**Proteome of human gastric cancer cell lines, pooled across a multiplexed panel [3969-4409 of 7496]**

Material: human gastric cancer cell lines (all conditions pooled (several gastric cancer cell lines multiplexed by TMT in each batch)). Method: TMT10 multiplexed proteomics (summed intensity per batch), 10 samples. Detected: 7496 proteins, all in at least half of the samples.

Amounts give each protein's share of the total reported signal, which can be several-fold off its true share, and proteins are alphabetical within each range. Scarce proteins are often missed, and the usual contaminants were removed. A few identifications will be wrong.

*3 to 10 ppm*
- AAGAB (Alpha- and gamma-adaptin-binding protein p34)
- AAK1 (AP2-associated protein kinase 1)
- AAR2 (Protein AAR2 homolog)
- ABCB11 (Bile salt export pump)
- ABCC4 (ATP-binding cassette sub-family C member 4)
- ABRAXAS2 (BRISC complex subunit Abraxas 2)
- ACAD8 (Isobutyryl-CoA dehydrogenase, mitochondrial)
- ACTL8 (Actin-like protein 8)
- ACTR10 (Actin-related protein 10)
- AGA (N(4)-(beta-N-acetylglucosaminyl)-L-asparaginase)
- AIDA (Axin interactor, dorsalization-associated protein)
- AKAP13 (A-kinase anchor protein 13)
- AKT1 (RAC-alpha serine/threonine-protein kinase)
- ALG3 (Dol-P-Man:Man(5)GlcNAc(2)-PP-Dol alpha-1,3-mannosyltransferase)
- ALG6 (Dolichyl pyrophosphate Man9GlcNAc2 alpha-1,3-glucosyltransferase)
- AMACR (Alpha-methylacyl-CoA racemase)
- ANAPC2 (Anaphase-promoting complex subunit 2)
- ANAPC5 (Anaphase-promoting complex subunit 5)
- ANO10 (Anoctamin-10)
- ARAF (Serine/threonine-protein kinase A-Raf)
- ARHGAP18 (Rho GTPase-activating protein 18)
- ARHGAP32 (Rho GTPase-activating protein 32)
- ARHGAP5 (Rho GTPase-activating protein 5)
- ARID2 (AT-rich interactive domain-containing protein 2)
- ARID4B (AT-rich interactive domain-containing protein 4B)
- ARPP19 (cAMP-regulated phosphoprotein 19)
- ARSA (Arylsulfatase A)
- ASMTL (Probable bifunctional dTTP/UTP pyrophosphatase/methyltransferase protein)
- ASPSCR1 (Tether containing UBX domain for GLUT4)
- ATF7 (Cyclic AMP-dependent transcription factor ATF-7)
- ATF7IP (Activating transcription factor 7-interacting protein 1)
- ATG4B (Cysteine protease ATG4B)
- ATG7 (Ubiquitin-like modifier-activating enzyme ATG7)
- ATP11C (Phospholipid-transporting ATPase IG)
- ATP6V0A2 (V-type proton ATPase 116 kDa subunit a 2)
- AUH (Methylglutaconyl-CoA hydratase, mitochondrial)
- AVL9 (Late secretory pathway protein AVL9 homolog)
- BABAM2 (BRISC and BRCA1-A complex member 2)
- BCKDK (Branched-chain alpha-ketoacid dehydrogenase kinase)
- BCL2L14 (Apoptosis facilitator Bcl-2-like protein 14)
- C11orf68 (UPF0696 protein C11orf68)
- C2orf49 (Ashwin)
- CAPN7 (Calpain-7)
- CASP6 (Caspase-6)
- CBLL1 (E3 ubiquitin-protein ligase Hakai)
- CC2D1B (Coiled-coil and C2 domain-containing protein 1B)
- CCDC22 (Coiled-coil domain-containing protein 22)
- CCDC43 (Coiled-coil domain-containing protein 43)
- CCZ1/CCZ1B (Vacuolar fusion protein CCZ1 homolog)
- CD74 (HLA class II histocompatibility antigen gamma chain)
- CDC42EP1 (Cdc42 effector protein 1)
- CDC42EP4 (Cdc42 effector protein 4)
- CDCA3 (Cell division cycle-associated protein 3)
- CDK13 (Cyclin-dependent kinase 13)
- CDK4 (Cyclin-dependent kinase 4)
- CDK5RAP1 (Mitochondrial tRNA methylthiotransferase CDK5RAP1)
- CDK6 (Cyclin-dependent kinase 6)
- CENPC (Centromere protein C)
- CEP131 (Centrosomal protein of 131 kDa)
- CHAF1B (Chromatin assembly factor 1 subunit B)
- CHD1L (Chromodomain-helicase-DNA-binding protein 1-like)
- CHMP4C (Charged multivesicular body protein 4c)
- CHTF18 (Chromosome transmission fidelity protein 18 homolog)
- CIAO2B (Cytosolic iron-sulfur assembly component 2B)
- CIP2A (Protein CIP2A)
- CKS1B (Cyclin-dependent kinases regulatory subunit 1)
- CLCN3 (H(+)/Cl(-) exchange transporter 3)
- CLCN7 (H(+)/Cl(-) exchange transporter 7)
- CLDN1 (Claudin-1)
- CLDN18 (Claudin-18)
- CLN5 (Bis(monoacylglycero)phosphate synthase CLN5)
- CMC2 (COX assembly mitochondrial protein 2 homolog)
- CNOT10 (CCR4-NOT transcription complex subunit 10)
- CNOT11 (CCR4-NOT transcription complex subunit 11)
- CNOT7 (CCR4-NOT transcription complex subunit 7)
- COBLL1 (Cordon-bleu protein-like 1)
- COG6 (Conserved oligomeric Golgi complex subunit 6)
- COG8 (Conserved oligomeric Golgi complex subunit 8)
- COPS7A (COP9 signalosome complex subunit 7a)
- CORO1A (Coronin-1A)
- CRYL1 (Lambda-crystallin homolog)
- CSNK1D (Casein kinase I isoform delta)
- CSNK1G3 (Casein kinase I isoform gamma-3)
- CTDP1 (RNA polymerase II subunit A C-terminal domain phosphatase)
- CUSTOS (Protein CUSTOS)
- CYBA (Cytochrome b-245 light chain)
- DAB2 (Disabled homolog 2)
- DAXX (Death domain-associated protein 6)
- DGAT1 (Diacylglycerol O-acyltransferase 1)
- DGLUCY (D-glutamate cyclase, mitochondrial)
- DHRS3 (Short-chain dehydrogenase/reductase 3)
- DIAPH2 (Protein diaphanous homolog 2)
- DMAC2 (Distal membrane-arm assembly complex protein 2)
- DMAC2L (ATP synthase subunit s, mitochondrial)
- DNAAF10 (Dynein axonemal assembly factor 10)
- DNAH5 (Dynein axonemal heavy chain 5)
- DNTTIP1 (Deoxynucleotidyltransferase terminal-interacting protein 1)
- DOCK9 (Dedicator of cytokinesis protein 9)
- DPM3 (Dolichol-phosphate mannosyltransferase subunit 3)
- DPY19L1 (Protein C-mannosyl-transferase DPY19L1)
- DR1 (Protein Dr1)
- DUSP12 (Dual specificity protein phosphatase 12)
- DUSP23 (Dual specificity protein phosphatase 23)
- DYNLT1 (Dynein light chain Tctex-type 1)
- EBP (3-beta-hydroxysteroid-Delta(8),Delta(7)-isomerase)
- EDEM3 (ER degradation-enhancing alpha-mannosidase-like protein 3)
- EEFSEC (Selenocysteine-specific elongation factor)
- EGLN1 (Egl nine homolog 1)
- EHBP1 (EH domain-binding protein 1)
- EIF1AD (Probable RNA-binding protein EIF1AD)
- EIF4EBP1 (Eukaryotic translation initiation factor 4E-binding protein 1)
- EIPR1 (EARP and GARP complex-interacting protein 1)
- ELF1 (ETS-related transcription factor Elf-1)
- EMC4 (ER membrane protein complex subunit 4)
- ENPP4 (Bis(5'-adenosyl)-triphosphatase ENPP4)
- EPB41L5 (Band 4.1-like protein 5)
- EPHA1 (Ephrin type-A receptor 1)
- EPHX2 (Bifunctional epoxide hydrolase 2)
- EPS8L1 (Epidermal growth factor receptor kinase substrate 8-like protein 1)
- EXD2 (Exonuclease 3'-5' domain-containing protein 2)
- FADD (FAS-associated death domain protein)
- FAM107B (Protein FAM107B)
- FAM114A1 (Protein NOXP20)
- FAM114A2 (Protein FAM114A2)
- FAM234A (Protein FAM234A)
- FAM83G (Protein FAM83G)
- FBXO22 (F-box only protein 22)
- FERMT2 (Fermitin family homolog 2)
- FGD3 (FYVE, RhoGEF and PH domain-containing protein 3)
- FN3K (Fructosamine-3-kinase)
- FNBP4 (Formin-binding protein 4)
- FNTA (Protein farnesyltransferase/geranylgeranyltransferase type-1 subunit alpha)
- FRK (Tyrosine-protein kinase FRK)
- FSAF1 (40S small subunit processome assembly factor 1)
- FUNDC2 (FUN14 domain-containing protein 2)
- GALC (Galactocerebrosidase)
- GALNT4 (Polypeptide N-acetylgalactosaminyltransferase 4)
- GALNT5 (Polypeptide N-acetylgalactosaminyltransferase 5)
- GALNT6 (Polypeptide N-acetylgalactosaminyltransferase 6)
- GATA6 (Transcription factor GATA-6)
- GATC (Glutamyl-tRNA(Gln) amidotransferase subunit C, mitochondrial)
- GCSH (Glycine cleavage system H protein, mitochondrial)
- GDF15 (Growth/differentiation factor 15)
- GHDC (GH3 domain-containing protein)
- GID8 (Glucose-induced degradation protein 8 homolog)
- GINS3 (DNA replication complex GINS protein PSF3)
- GINS4 (DNA replication complex GINS protein SLD5)
- GLB1L2 (Beta-galactosidase-1-like protein 2)
- GLMN (Glomulin)
- GLTP (Glycolipid transfer protein)
- GNAQ (Guanine nucleotide-binding protein G(q) subunit alpha)
- GOLGA1 (Golgin subfamily A member 1)
- GOLGA7 (Golgin subfamily A member 7)
- GPATCH1 (G patch domain-containing protein 1)
- GPATCH11 (G patch domain-containing protein 11)
- GPR108 (Protein GPR108)
- GPR39 (G-protein coupled receptor 39)
- GPRC5C (G-protein coupled receptor family C group 5 member C)
- GRAMD1C (Protein Aster-C)
- GRK2 (Beta-adrenergic receptor kinase 1)
- GSDMD (Gasdermin-D)
- GSK3A (Glycogen synthase kinase-3 alpha)
- GSTZ1 (Maleylacetoacetate isomerase)
- GTF2E1 (General transcription factor IIE subunit 1)
- GTF2H4 (General transcription factor IIH subunit 4)
- GTPBP1 (GTP-binding protein 1)
- GUK1 (Guanylate kinase)
- HEATR5B (HEAT repeat-containing protein 5B)
- HERC2 (E3 ubiquitin-protein ligase HERC2)
- HINT3 (Adenosine 5'-monophosphoramidase HINT3)
- HMOX1 (Heme oxygenase 1)
- HS1BP3 (HCLS1-binding protein 3)
- HSBP1 (Heat shock factor-binding protein 1)
- IFNGR1 (Interferon gamma receptor 1)
- IGF1R (Insulin-like growth factor 1 receptor)
- INSR (Insulin receptor)
- INTS10 (Integrator complex subunit 10)
- INTS12 (Integrator complex subunit 12)
- INTS14 (Integrator complex subunit 14)
- JAGN1 (Protein jagunal homolog 1)
- JAK1 (Tyrosine-protein kinase JAK1)
- JUND (Transcription factor JunD)
- KLF5 (Krueppel-like factor 5)
- KNSTRN (Small kinetochore-associated protein)
- KYNU (Kynureninase)
- LCMT1 (Leucine carboxyl methyltransferase 1)
- LDAH (Lipid droplet-associated hydrolase)
- LONP2 (Lon protease homolog 2, peroxisomal)
- LTV1 (Protein LTV1 homolog)
- MACO1 (Macoilin)
- MACROH2A2 (Core histone macro-H2A.2)
- MAFK (Transcription factor MafK)
- MAP2K4 (Dual specificity mitogen-activated protein kinase kinase 4)
- MAX (Protein max)
- MECOM (Histone-lysine N-methyltransferase MECOM)
- MED15 (Mediator of RNA polymerase II transcription subunit 15)
- MED17 (Mediator of RNA polymerase II transcription subunit 17)
- MED18 (Mediator of RNA polymerase II transcription subunit 18)
- MED24 (Mediator of RNA polymerase II transcription subunit 24)
- MED29 (Mediator of RNA polymerase II transcription subunit 29)
- MED4 (Mediator of RNA polymerase II transcription subunit 4)
- MED8 (Mediator of RNA polymerase II transcription subunit 8)
- MEN1 (Menin)
- MEX3D (RNA-binding protein MEX3D)
- MGAT1 (Alpha-1,3-mannosyl-glycoprotein 2-beta-N-acetylglucosaminyltransferase)
- MGAT2 (Alpha-1,6-mannosyl-glycoprotein 2-beta-N-acetylglucosaminyltransferase)
- MGAT4B (Alpha-1,3-mannosyl-glycoprotein 4-beta-N-acetylglucosaminyltransferase B)
- MICAL2 ([F-actin]-monooxygenase MICAL2)
- MICALL2 (MICAL-like protein 2)
- MKRN2 (E3 ubiquitin-protein ligase makorin-2)
- MLF2 (Myeloid leukemia factor 2)
- MLH1 (DNA mismatch repair protein Mlh1)
- MMGT1 (ER membrane protein complex subunit 5)
- MORF4L2 (Mortality factor 4-like protein 2)
- MOSPD2 (Motile sperm domain-containing protein 2)
- MPG (DNA-3-methyladenine glycosylase)
- MPHOSPH6 (M-phase phosphoprotein 6)
- MRM1 (rRNA methyltransferase 1, mitochondrial)
- MRPL34 (Large ribosomal subunit protein bL34m)
- MRPL35 (Large ribosomal subunit protein bL35m)
- MRPL51 (Large ribosomal subunit protein mL51)
- MRPL52 (Large ribosomal subunit protein mL52)
- MRPS14 (Small ribosomal subunit protein uS14m)
- MT1E (Metallothionein-1E)
- MTA3 (Metastasis-associated protein MTA3)
- MTX3 (Metaxin-3)
- MVB12A (Multivesicular body subunit 12A)
- NACC1 (Nucleus accumbens-associated protein 1)
- NAGA (Alpha-N-acetylgalactosaminidase)
- NAGLU (Alpha-N-acetylglucosaminidase)
- NBEAL2 (Neurobeachin-like protein 2)
- NDE1 (Nuclear distribution protein nudE homolog 1)
- NEU1 (Sialidase-1)
- NF2 (Merlin)
- NFRKB (Nuclear factor related to kappa-B-binding protein)
- NMRAL1 (NmrA-like family domain-containing protein 1)
- NOL4L (Nucleolar protein 4-like)
- NR2F2 (COUP transcription factor 2)
- NRAS (GTPase NRas)
- NSD3 (Histone-lysine N-methyltransferase NSD3)
- NSL1 (Kinetochore-associated protein NSL1 homolog)
- NSMCE2 (E3 SUMO-protein ligase NSE2)
- NT5DC3 (5'-nucleotidase domain-containing protein 3)
- NUB1 (NEDD8 ultimate buster 1)
- NUBP2 (Cytosolic Fe-S cluster assembly factor NUBP2)
- NUDT16L1 (Tudor-interacting repair regulator protein)
- NUDT2 (Bis(5'-nucleosyl)-tetraphosphatase [asymmetrical])
- NXN (Nucleoredoxin)
- NXT1/NXT2 (NTF2-related export protein 1)
- ORC5 (Origin recognition complex subunit 5)
- ORMDL2 (ORM1-like protein 2)
- OSGEP (tRNA N6-adenosine threonylcarbamoyltransferase)
- OXSM (3-oxoacyl-[acyl-carrier-protein] synthase, mitochondrial)
- P3H2 (Prolyl 3-hydroxylase 2)
- PALLD (Palladin)
- PARD3 (Partitioning defective 3 homolog)
- PARS2 (Probable proline--tRNA ligase, mitochondrial)
- PCDH1 (Protocadherin-1)
- PCLAF (PCNA-associated factor)
- PDLIM2 (PDZ and LIM domain protein 2)
- PDZD11 (PDZ domain-containing protein 11)
- PECR (Peroxisomal trans-2-enoyl-CoA reductase)
- PEX16 (Peroxisomal membrane protein PEX16)
- PHF2 (Lysine-specific demethylase PHF2)
- PHF23 (PHD finger protein 23)
- PHLDB2 (Pleckstrin homology-like domain family B member 2)
- PIEZO1 (Piezo-type mechanosensitive ion channel component 1)
- PIK3AP1 (Phosphoinositide 3-kinase adapter protein 1)
- PIN4 (Peptidyl-prolyl cis-trans isomerase NIMA-interacting 4)
- PINX1 (PIN2/TERF1-interacting telomerase inhibitor 1)
- PIP5K1A (Phosphatidylinositol 4-phosphate 5-kinase type-1 alpha)
- PKP4 (Plakophilin-4)
- PLCD3 (1-phosphatidylinositol 4,5-bisphosphate phosphodiesterase delta-3)
- PLEKHG3 (Pleckstrin homology domain-containing family G member 3)
- PLSCR1 (Phospholipid scramblase 1)
- PNKD (Probable thioesterase PNKD)
- POLG (DNA polymerase subunit gamma-1)
- POLR3B (DNA-directed RNA polymerase III subunit RPC2)
- POLR3E (DNA-directed RNA polymerase III subunit RPC5)
- POTEF (POTE ankyrin domain family member F)
- POU2F1/POU2F3 (POU domain, class 2, transcription factor 1)
- PPIC (Peptidyl-prolyl cis-trans isomerase C)
- PPIL2 (RING-type E3 ubiquitin-protein ligase PPIL2)
- PPP4R1 (Serine/threonine-protein phosphatase 4 regulatory subunit 1)
- PREPL (Prolyl endopeptidase-like)
- PRIM2 (DNA primase large subunit)
- PRMT3 (Protein arginine N-methyltransferase 3)
- PRPF39 (Pre-mRNA-processing factor 39)
- PTDSS2 (Phosphatidylserine synthase 2)
- PTPMT1 (Phosphatidylglycerophosphatase and protein-tyrosine phosphatase 1)
- PTPN6 (Tyrosine-protein phosphatase non-receptor type 6)
- PTPRJ (Receptor-type tyrosine-protein phosphatase eta)
- PTRH1 (Peptidyl-tRNA hydrolase)
- QPCTL (Glutaminyl-peptide cyclotransferase-like protein)
- QSER1 (Glutamine and serine-rich protein 1)
- RAB11FIP5 (Rab11 family-interacting protein 5)
- RAB27B (Ras-related protein Rab-27B)
- RAB5IF (GEL complex subunit OPTI)
- RAI1 (Retinoic acid-induced protein 1)
- RAMAC (RNA guanine-N7 methyltransferase activating subunit)
- RANBP9 (Ran-binding protein 9)
- RBBP9 (Serine hydrolase RBBP9)
- RBM33 (RNA-binding protein 33)
- REEP3 (Receptor expression-enhancing protein 3)
- RFK (Riboflavin kinase)
- RFX1 (MHC class II regulatory factor RFX1)
- RIN1 (Ras and Rab interactor 1)
- RINT1 (RAD50-interacting protein 1)
- RNF185 (E3 ubiquitin-protein ligase RNF185)
- RPL22L1 (Ribosomal protein eL22-like)
- RPP25 (Ribonuclease P protein subunit p25)
- RPS6KA4 (Ribosomal protein S6 kinase alpha-4)
- RPUSD3 (Mitochondrial mRNA pseudouridine synthase RPUSD3)
- RRP36 (Ribosomal RNA processing protein 36 homolog)
- RSL24D1 (Probable ribosome biogenesis protein RLP24)
- RSRC1 (Serine/Arginine-related protein 53)
- RXRB (Retinoic acid receptor RXR-beta)
- SAMD1 (Sterile alpha motif domain-containing protein 1)
- SAP130 (Histone deacetylase complex subunit SAP130)
- SCEL (Sciellin)
- SCFD2 (Sec1 family domain-containing protein 2)
- SDHAF2 (Succinate dehydrogenase assembly factor 2, mitochondrial)
- SELENOS (Selenoprotein S)
- SEMA4B (Semaphorin-4B)
- SERF2 (Small EDRK-rich factor 2)
- SERINC3 (Serine incorporator 3)
- SERPINE2 (Glia-derived nexin)
- SH3BGRL (Adapter SH3BGRL)
- SH3BGRL2 (SH3 domain-binding glutamic acid-rich-like protein 2)
- SHOC2 (Leucine-rich repeat protein SHOC-2)
- SLC17A5 (Sialin)
- SLC1A4 (Neutral amino acid transporter A)
- SLC33A1 (Acetyl-coenzyme A transporter 1)
- SLC5A6 (Sodium-dependent multivitamin transporter)
- SLU7 (Pre-mRNA-splicing factor SLU7)
- SMARCA2 (SWI/SNF-related matrix-associated actin-dependent regulator of chromatin subfamily A member 2)
- SMYD5 (Protein-lysine N-trimethyltransferase SMYD5)
- SNAPC4 (snRNA-activating protein complex subunit 4)
- SNTB1 (Beta-1-syntrophin)
- SNX4 (Sorting nexin-4)
- SORBS3 (Vinexin)
- SPECC1L (Cytospin-A)
- SPTY2D1 (Protein SPT2 homolog)
- SSU72 (RNA polymerase II subunit A C-terminal domain phosphatase SSU72)
- STAT5B/STAT5A (Signal transducer and activator of transcription 5B)
- STEAP3 (Metalloreductase STEAP3)
- STK10 (Serine/threonine-protein kinase 10)
- STK3 (Serine/threonine-protein kinase 3)
- STX16 (Syntaxin-16)
- SUPT4H1 (Transcription elongation factor SPT4)
- SURF2 (Surfeit locus protein 2)
- SUZ12 (Polycomb protein SUZ12)
- SYF2 (Pre-mRNA-splicing factor SYF2)
- SZRD1 (SUZ RNA-binding domain-containing)
- TACC3 (Transforming acidic coiled-coil-containing protein 3)
- TAF1/TAF1L (Transcription initiation factor TFIID subunit 1)
- TAF10 (Transcription initiation factor TFIID subunit 10)
- TAMM41 (Phosphatidate cytidylyltransferase, mitochondrial)
- TAOK1 (Serine/threonine-protein kinase TAO1)
- TAX1BP3 (Tax1-binding protein 3)
- TBC1D10B (TBC1 domain family member 10B)
- TBC1D5 (TBC1 domain family member 5)
- TBC1D9B (TBC1 domain family member 9B)
- TBCC (Tubulin-specific chaperone C)
- TBK1 (Serine/threonine-protein kinase TBK1)
- TCEAL4 (Transcription elongation factor A protein-like 4)
- TCF25 (Ribosome quality control complex subunit TCF25)
- TELO2 (Telomere length regulation protein TEL2 homolog)
- TERF2 (Telomeric repeat-binding factor 2)
- TESC (Calcineurin B homologous protein 3)
- TFAP2D (Transcription factor AP-2-delta)
- TIMM29 (Mitochondrial import inner membrane translocase subunit Tim29)
- TIMP1 (Metalloproteinase inhibitor 1)
- TIMP2 (Metalloproteinase inhibitor 2)
- TMC5 (Transmembrane channel-like protein 5)
- TMCC3 (Transmembrane and coiled-coil domain protein 3)
- TMEM179B (Transmembrane protein 179B)
- TMEM181 (Transmembrane protein 181)
- TMEM192 (Transmembrane protein 192)
- TMEM230 (Transmembrane protein 230)
- TMEM263 (Transmembrane protein 263)
- TMEM87B (Transmembrane protein 87B)
- TMEM9 (Proton-transporting V-type ATPase complex assembly regulator TMEM9)
- TMLHE (Trimethyllysine dioxygenase, mitochondrial)
- TMUB1 (Transmembrane and ubiquitin-like domain-containing protein 1)
- TNPO2 (Transportin-2)
- TOR1A (Torsin-1A)
- TOR1B (Torsin-1B)
- TPD52L1 (Tumor protein D53)
- TRIM24 (Transcription intermediary factor 1-alpha)
- TRIM27 (Zinc finger protein RFP)
- TRIO (Triple functional domain protein)
- TRIOBP (TRIO and F-actin-binding protein)
- TRMT5 (tRNA (guanine(37)-N(1))-methyltransferase)
- TRPM4 (Transient receptor potential cation channel subfamily M member 4)
- TSPYL1 (Testis-specific Y-encoded-like protein 1)
- TSR2 (Pre-rRNA-processing protein TSR2 homolog)
- TTC19 (Tetratricopeptide repeat protein 19, mitochondrial)
- TTC9C (Tetratricopeptide repeat protein 9C)
- TTLL5 (Tubulin polyglutamylase TTLL5)
- TUBAL3 (Tubulin alpha chain-like 3)
- TUBB4A (Tubulin beta-4A chain)
- UBE2T (Ubiquitin-conjugating enzyme E2 T)
- UNC13D (Protein unc-13 homolog D)
- UNG (Uracil-DNA glycosylase)
- UQCC1 (Ubiquinol-cytochrome c reductase complex assembly factor 1)
- UQCC3 (Ubiquinol-cytochrome-c reductase complex assembly factor 3)
- USE1 (Vesicle transport protein USE1)
- USP11 (Ubiquitin carboxyl-terminal hydrolase 11)
- UTP23 (rRNA-processing protein UTP23 homolog)
- VARS2 (Valine--tRNA ligase, mitochondrial)
- VCPIP1 (Deubiquitinating protein VCPIP1)
- VPS11 (Vacuolar protein sorting-associated protein 11 homolog)
- VPS16 (Vacuolar protein sorting-associated protein 16 homolog)
- VPS18 (Vacuolar protein sorting-associated protein 18 homolog)
- VPS33A (Vacuolar protein sorting-associated protein 33A)
- VPS33B (Vacuolar protein sorting-associated protein 33B)
- VPS37B (Vacuolar protein sorting-associated protein 37B)
- VPS50 (Syndetin)
- VPS51 (Vacuolar protein sorting-associated protein 51 homolog)
- VPS53 (Vacuolar protein sorting-associated protein 53 homolog)
- VSIG1 (V-set and immunoglobulin domain-containing protein 1)
- VTI1A (Vesicle transport through interaction with t-SNAREs homolog 1A)
- WASH3P/WASH2P/WASH6P/… (Putative WAS protein family homolog 3)
- WASL (Actin nucleation-promoting factor WASL)
- WBP2 (WW domain-binding protein 2)
- WDR26 (WD repeat-containing protein 26)
- WDR89 (WD repeat-containing protein 89)
- WLS (Protein wntless homolog)
- XRCC4 (DNA repair protein XRCC4)
- YTHDF1 (YTH domain-containing family protein 1)
- ZBTB7A (Zinc finger and BTB domain-containing protein 7A)
- ZDHHC20 (Palmitoyltransferase ZDHHC20)
- ZFHX3 (Zinc finger homeobox protein 3)
- ZMYM4 (Zinc finger MYM-type protein 4)
- ZNF318 (Zinc finger protein 318)
- ZNF346 (Zinc finger protein 346)
- ZNF384 (Zinc finger protein 384)
- ZNF431 (Zinc finger protein 431)
- ZNF593 (Zinc finger protein 593)
- ZZEF1 (Zinc finger ZZ-type and EF-hand domain-containing protein 1)